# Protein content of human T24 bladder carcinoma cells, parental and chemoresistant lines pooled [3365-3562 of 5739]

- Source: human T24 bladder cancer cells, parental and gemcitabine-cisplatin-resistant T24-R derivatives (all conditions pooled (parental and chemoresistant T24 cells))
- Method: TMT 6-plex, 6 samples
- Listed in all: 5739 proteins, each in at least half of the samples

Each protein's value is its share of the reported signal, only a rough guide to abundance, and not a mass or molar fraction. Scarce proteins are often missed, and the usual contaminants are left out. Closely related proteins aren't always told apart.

| Gene or accession | Protein | Share (ppm) |
| --- | --- | --- |
| EIF4E2 | Eukaryotic translation initiation factor 4E type 2 | 62 |
| HNRNPLL | Heterogeneous nuclear ribonucleoprotein L-like | 62 |
| ORC5L | Origin recognition complex subunit 5 | 62 |
| TOM7 | Mitochondrial import receptor subunit TOM7 homolog | 62 |
| GSTZ1 | Maleylacetoacetate isomerase | 62 |
| ZMYM2 | Zinc finger MYM-type protein 2 | 62 |
| MLF2 | MLF2 protein | 62 |
| MIPEP | Mitochondrial intermediate peptidase | 62 |
| HNRNPCL4 | Heterogeneous nuclear ribonucleoprotein C-like 4 | 62 |
| GDAP2 | Ganglioside-induced differentiation-associated protein 2 | 62 |
| PCTK2 | PCTAIRE protein kinase 2, isoform CRA_a | 62 |
| HEATR5B | HEAT repeat containing 5B | 62 |
| VAMP8 | Vesicle-associated membrane protein 8 | 62 |
| PLSCR1 | Phospholipid scramblase | 62 |
| DNPH1 | 5-hydroxymethyl-dUMP N-hydrolase | 62 |
| ERI1 | 3'-5' exoribonuclease 1 | 62 |
| MTERF3 | Transcription termination factor 3, mitochondrial | 62 |
| WDR6 | WD repeat-containing protein 6 | 62 |
| B4DXW2 | cDNA FLJ60947, highly similar to Coiled-coil domain-containing protein 9 | 62 |
| UBE2L6 | Ubiquitin/ISG15-conjugating enzyme E2 L6 | 62 |
| G8XV63 | Prostate cancer upregulated protein 1 | 62 |
| KBTBD2 | Kelch repeat and BTB (POZ) domain containing 2 | 62 |
| PRXL2B | Prostamide/prostaglandin F synthase | 62 |
| TTYH3 | Protein tweety homolog 3 | 62 |
| CHERP | Calcium homeostasis endoplasmic reticulum protein | 61 |
| FLJ20643 | Uncharacterized protein | 61 |
| ZNF326 | DBIRD complex subunit ZNF326 | 61 |
| COA6 | Cytochrome c oxidase assembly factor 6 homolog | 61 |
| RAB3D | Ras-related protein Rab-3 | 61 |
| A8K1Y7 | cDNA FLJ77273, highly similar to Homo sapiens centaurin, delta 3 (CENTD3), mRNA | 61 |
| NAA30 | N-alpha-acetyltransferase 30 | 61 |
| CASP6 | Caspase-6 | 61 |
| INTS13 | Integrator complex subunit 13 | 61 |
| LSM1 | U6 snRNA-associated Sm-like protein LSm1 | 61 |
| STK11IP | Serine/threonine-protein kinase 11-interacting protein | 61 |
| MARK3 | Non-specific serine/threonine protein kinase | 61 |
| MGAT1 | Alpha-1,3-mannosyl-glycoprotein 2-beta-N-acetylglucosaminyltransferase | 61 |
| C11orf68 | UPF0696 protein C11orf68 | 61 |
| DENND10 | DENN domain-containing protein 10 | 61 |
| C15orf38-AP3S2 | Arpin | 61 |
| MAP7D3 | MAP7 domain-containing protein 3 | 61 |
| GSDMD | Gasdermin-D | 61 |
| DDAH2 | Putative hydrolase DDAH2 | 61 |
| THOC7 | THO complex subunit 7 | 61 |
| RUSF1 | RUS family member 1 | 61 |
| SURF4 | Surfeit locus protein 4 | 61 |
| UBR1 | E3 ubiquitin-protein ligase UBR1 | 61 |
| B3KXN9 | cDNA FLJ45793 fis, clone NT2RI2009233 | 60 |
| FARP1 | FERM, ARHGEF and pleckstrin domain-containing protein 1 | 60 |
| B2RDK5 | cDNA, FLJ96655, highly similar to Homo sapiens stromal membrane-associated protein 1 (SMAP1), mRNA | 60 |
| PARVB | Beta-parvin | 60 |
| BTF3L4 | Transcription factor BTF3 homolog 4 | 60 |
| GIT1 | ARF GTPase-activating protein GIT1 | 60 |
| TMED4 | Transmembrane emp24 domain-containing protein 4 | 60 |
| NCOR2 | Nuclear receptor corepressor 2 | 60 |
| LDAH | Lipid droplet-associated hydrolase | 60 |
| HNRNPA3 | Heterogeneous nuclear ribonucleoprotein A3 | 60 |
| SRFBP1 | Serum response factor-binding protein 1 | 60 |
| B3KMC8 | cDNA FLJ10695 fis, clone NT2RP3000403, highly similar to WW domain-binding protein 4 | 60 |
| D2HGDH | D-2-hydroxyglutarate dehydrogenase, mitochondrial | 60 |
| PRXL2A | Peroxiredoxin-like 2A | 60 |
| TEX2 | Testis-expressed protein 2 | 60 |
| CUEDC2 | CUE domain-containing protein 2 | 60 |
| PPP2R5E | PPP2R5E protein | 60 |
| DAD1 | Dolichyl-diphosphooligosaccharide--protein glycosyltransferase subunit DAD1 | 60 |
| Q53EW8 | Sulfurtransferase | 60 |
| GLTSCR2 | Ribosome biogenesis protein NOP53 | 60 |
| LAMA5 | Laminin subunit alpha-5 | 60 |
| NDC1 | Nucleoporin NDC1 | 60 |
| PSMB10 | Proteasome subunit beta type-10 | 60 |
| CCDC88A | Girdin | 60 |
| HEL-S-303 | Epididymis secretory protein Li 303 | 60 |
| FAR1 | Fatty acyl-CoA reductase 1 | 60 |
| EIF4A2 | Eukaryotic initiation factor 4A-II | 60 |
| MPZL1 | Myelin protein zero-like 1, isoform CRA_b | 60 |
| A8K285 | cDNA FLJ78239 | 60 |
| VPS33B | Vacuolar protein sorting 33-like protein B isoform 1 | 60 |
| PPP4R3A | Serine/threonine-protein phosphatase 4 regulatory subunit 3A | 60 |
| AFAP1L1 | Actin filament-associated protein 1-like 1 | 60 |
| SFSWAP | Splicing factor, suppressor of white-apricot homolog | 60 |
| B3KR70 | cDNA FLJ33764 fis, clone BRCOC2000360, highly similar to Vacuolar ATP synthase subunit S1 | 60 |
| A8K4U4 | Striatin-interacting protein 1 | 60 |
| APBB1 | Amyloid beta precursor protein-binding family B member 1 | 60 |
| B2R9K8 | cDNA, FLJ94440, highly similar to Homo sapiens chaperonin containing TCP1, subunit 6A (zeta 1)(CCT6A), mRNA | 60 |
| PLD3 | Phospholipase D family, member 3, isoform CRA_b | 60 |
| MPDZ | Multiple PDZ domain protein | 60 |
| AK6 | Adenylate kinase isoenzyme 6 | 60 |
| CTPS2 | CTP synthase 2 | 59 |
| OSBPL11 | Oxysterol-binding protein-related protein 11 | 59 |
| A0A2R8Y600 | COMM domain-containing protein | 59 |
| SERPINB1 | Leukocyte elastase inhibitor | 59 |
| SLAIN2 | SLAIN motif-containing protein 2 | 59 |
| B4DX61 | M-phase inducer phosphatase | 59 |
| GTF2B | Transcription initiation factor IIB | 59 |
| PALLD | Palladin | 59 |
| HPF1 | Histone PARylation factor 1 | 59 |
| TMUB1 | Transmembrane and ubiquitin-like domain-containing protein 1 | 59 |
| MGST3 | Glutathione S-transferase 3, mitochondrial | 59 |
| MAP1LC3B | MAP1LC3B-a | 59 |
| PPP1R2 | Protein phosphatase inhibitor 2 | 59 |
| hCG_2025883 | Ubiquinone biosynthesis protein | 59 |
| KNL1 | Outer kinetochore KNL1 complex subunit KNL1 | 59 |
| MSRA | Mitochondrial peptide methionine sulfoxide reductase | 59 |
| METTL14 | N(6)-adenosine-methyltransferase non-catalytic subunit METTL14 | 59 |
| MED1 | Mediator of RNA polymerase II transcription subunit 1 | 59 |
| SUZ12 | Polycomb protein SUZ12 | 59 |
| UBE2R2 | Ubiquitin-conjugating enzyme E2 R2 | 59 |
| USP48 | Ubiquitinyl hydrolase 1 | 59 |
| FBXO3 | F-box only protein 3 | 59 |
| GNAQ | Epididymis secretory sperm binding protein | 59 |
| POLR2I | DNA-directed RNA polymerase II subunit RPB9 | 59 |
| FHIP2A | FHF complex subunit HOOK interacting protein 2A | 59 |
| RWDD1 | RWD domain-containing protein 1 | 59 |
| TP53I3 | Quinone oxidoreductase PIG3 | 59 |
| STAP2 | Signal-transducing adaptor protein 2 | 58 |
| YTHDC1 | YTH domain-containing protein 1 | 58 |
| KIF21A | Kinesin-like protein KIF21A | 58 |
| NCDN | Neurochondrin | 58 |
| B4DZF6 | cDNA FLJ54206, highly similar to Ubiquilin-4 | 58 |
| GMPPA | Mannose-1-phosphate guanylyltransferase regulatory subunit alpha | 58 |
| MT1F | Metallothionein-1F | 58 |
| TBC1D10B | TBC1 domain family member 10B | 58 |
| Q53X12 | V-type proton ATPase subunit a | 58 |
| MRPL17 | Large ribosomal subunit protein bL17m | 58 |
| TTC9C | Tetratricopeptide repeat protein 9C | 58 |
| NUDT19 | Acyl-coenzyme A diphosphatase NUDT19 | 58 |
| C2CD5 | C2 domain-containing protein 5 | 58 |
| CNTNAP1 | Contactin-associated protein 1 | 58 |
| OVCA2 | Esterase OVCA2 | 58 |
| PAX8 | Paired box 8 isoform 2 | 58 |
| SETD1A | Histone-lysine N-methyltransferase SETD1A | 58 |
| RBX1 | E3 ubiquitin-protein ligase RBX1 | 58 |
| EIPR1 | EARP and GARP complex-interacting protein 1 | 58 |
| AFF4 | AF4/FMR2 family member 4 | 58 |
| AMD1 | Adenosylmethionine decarboxylase | 58 |
| ANXA6 | Annexin | 58 |
| LRRC8C | Volume-regulated anion channel subunit LRRC8C | 58 |
| FUCA1 | Tissue alpha-L-fucosidase | 58 |
| SYNGR2 | Synaptogyrin | 58 |
| ASF1B | ASF1 anti-silencing function 1 homolog B (S. cerevisiae), isoform CRA_a | 58 |
| LOC93343 | Multivesicular body subunit 12A | 58 |
| MOCS3 | Adenylyltransferase and sulfurtransferase MOCS3 | 58 |
| NANP | N-acylneuraminate-9-phosphatase | 58 |
| DDI2 | Protein DDI1 homolog 2 | 58 |
| PYCR1 | Pyrroline-5-carboxylate reductase | 58 |
| WAC | WW domain-containing adapter protein with coiled-coil | 58 |
| EIF4EBP1 | Eukaryotic translation initiation factor 4E-binding protein 1 | 57 |
| EIF4ENIF1 | Eukaryotic translation initiation factor 4E transporter | 57 |
| FOXK1 | Forkhead box protein K1 | 57 |
| PROCR | Endothelial protein C receptor | 57 |
| BCL2L13 | BCL2-like 13 (Apoptosis facilitator), isoform CRA_c | 57 |
| QARS | Glutamine--tRNA ligase | 57 |
| ANAPC2 | Anaphase-promoting complex subunit 2 | 57 |
| PRKCI | Protein kinase C iota type | 57 |
| GUK1 | Guanylate kinase | 57 |
| GOLGA1 | Golgin subfamily A member 1 | 57 |
| MARK2 | MAP/microtubule affinity-regulating kinase 2, isoform CRA_a | 57 |
| TSR3 | 18S rRNA aminocarboxypropyltransferase | 57 |
| EIF1AD | Probable RNA-binding protein EIF1AD | 57 |
| B2RD96 | Tudor-interacting repair regulator protein | 57 |
| HYI | Putative hydroxypyruvate isomerase | 57 |
| TMEM126A | Transmembrane protein 126A | 57 |
| ARMC10 | Armadillo repeat-containing protein 10 | 57 |
| CBR3 | Carbonyl reductase [NADPH] 3 | 57 |
| B3KQB4 | PRA1 family protein | 57 |
| VPS25 | Vacuolar protein-sorting-associated protein 25 | 57 |
| LRRC8A | Leucine rich repeat containing 8 family, member A, isoform CRA_a | 57 |
| A0A384NKJ3 | Epididymis secretory sperm binding protein | 57 |
| NOB1 | RNA-binding protein NOB1 | 57 |
| TIMM21 | Mitochondrial import inner membrane translocase subunit Tim21 | 57 |
| JAGN1 | Protein jagunal homolog 1 | 57 |
| UBE2G1 | Ubiquitin-conjugating enzyme E2 G1 | 57 |
| B3KU05 | Trafficking protein particle complex subunit 11 | 57 |
| VPS37B | Vacuolar protein sorting-associated protein 37B | 57 |
| MAP3K20 | Mitogen-activated protein kinase kinase kinase 20 | 57 |
| STMN3 | Stathmin-3 | 57 |
| COX7A2L | Cytochrome c oxidase subunit 7A2-like, mitochondrial | 57 |
| ESPL1 | Separin | 57 |
| ZGPAT | Zinc finger CCCH-type with G patch domain-containing protein | 57 |
| VATD | V-type proton ATPase subunit D | 57 |
| MED15 | Mediator of RNA polymerase II transcription subunit 15 | 57 |
| INTS9 | Integrator complex subunit 9 | 57 |
| A0A1U9X8E3 | Proteasome subunit beta | 56 |
| RAB29 | Ras-related protein Rab-7L1 | 56 |
| PPP4R3B | Serine/threonine-protein phosphatase 4 regulatory subunit 3B | 56 |
| Q9HC06 | Endoplasmic reticulum-Golgi intermediate compartment protein | 56 |
| GFER | FAD-linked sulfhydryl oxidase ALR | 56 |
| EMC10 | ER membrane protein complex subunit 10 | 56 |
| PKP2 | Plakophilin-2 | 56 |
| TSPO | Translocator protein | 56 |
| B3KMB3 | cDNA FLJ10629 fis, clone NT2RP2005620, highly similar to Epsin-2 | 56 |
| CEBPB | CCAAT/enhancer-binding protein beta | 56 |
| HRAS | small monomeric GTPase | 56 |
| ENY2 | Transcription and mRNA export factor ENY2 | 56 |
| B4DMG1 | cDNA FLJ57155, highly similar to High mobility group protein 20A | 56 |
| TOPBP1 | DNA topoisomerase 2-binding protein 1 | 56 |
| SEL1L | Protein sel-1 homolog 1 | 56 |
| PM20D2 | Xaa-Arg dipeptidase | 56 |